# Metabolite differences between human HOG glioma cells expressing IDH1 R132H and empty-vector cells

HOG glioma cells were engineered to express either the IDH1 R132H mutant or an empty vector, and both lines received DMSO for 24 hours. The R132H mutation gives IDH1 a new activity: it reduces 2-oxoglutarate to 2-hydroxyglutarate, which accumulates to high levels in IDH-mutant gliomas.

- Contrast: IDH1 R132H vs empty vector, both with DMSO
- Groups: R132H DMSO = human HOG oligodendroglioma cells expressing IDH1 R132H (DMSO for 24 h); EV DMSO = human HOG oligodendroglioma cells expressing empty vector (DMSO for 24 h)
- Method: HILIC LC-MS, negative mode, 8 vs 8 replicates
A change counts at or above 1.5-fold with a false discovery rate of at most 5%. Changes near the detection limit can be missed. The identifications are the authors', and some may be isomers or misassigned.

Of 174 compounds compared, 5 were higher and 6 lower in “R132H DMSO” than in “EV DMSO”.

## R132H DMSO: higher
- 2-Hydroxyglutaric acid; 34x, q=2e-20
- Dihydroxyacetone phosphate; 1.8x, q=0.04
- Glycerol 3-phosphate; 1.7x, q=0.005
- Glycerophosphoethanolamine; 1.7x, q=0.0001
- Glucosamine 6-phosphate; 1.6x, q=0.004

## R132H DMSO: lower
- Saccharopine; 7.2x, q=6e-11
- 2-Oxoadipic acid; 6.3x, q=5e-05
- dTDP-glucose; 3.6x, q=0.0001
- Phosphodimethylethanolamine; 3x, q=3e-09
- 2-Oxoglutaric acid; 1.8x, q=6e-06
- Succinic acid; 1.6x, q=3e-06

2-Hydroxyglutaric acid rises about 34-fold in the mutant cells, while its precursor 2-oxoglutaric acid is modestly lower. Saccharopine and 2-oxoadipic acid, both intermediates of lysine breakdown, are also lower. The two lines are separately engineered cell populations, so some smaller differences may reflect the lines rather than the mutation.